**Polr3b DNA-directed RNA polymerase subunit beta in Rattus norvegicus**

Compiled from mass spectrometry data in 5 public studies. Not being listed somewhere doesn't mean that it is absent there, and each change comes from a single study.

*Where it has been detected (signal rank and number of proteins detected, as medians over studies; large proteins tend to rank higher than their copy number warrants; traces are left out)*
- heart primordium  #2000 of 7200 (1 study)
- primitive heart tube  #2400 of 7100 (1 study)
- R28 cells  #2400 of 4200 (1 study)
- spermatocytes  #2900 of 4300 (1 study)
- spermatids  #2900 of 4200 (1 study)
- Sertoli cells  #3000 of 4400 (1 study)
- heart  #4600 of 6700 (1 study)
- INS-1E cells  #6000 of 10000 (1 study)